== TEX10 (Testis expressed 10) in Felis catus [A0A2I2UWT5] ==

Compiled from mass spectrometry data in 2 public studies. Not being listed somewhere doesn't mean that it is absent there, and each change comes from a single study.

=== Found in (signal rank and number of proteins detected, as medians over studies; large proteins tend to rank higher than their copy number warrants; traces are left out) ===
- skeletal muscle	rank 460 of 2100 (1 study)
- connective tissue	rank 550 of 1800 (1 study)
- oocytes	rank 1900 of 3200 (1 study)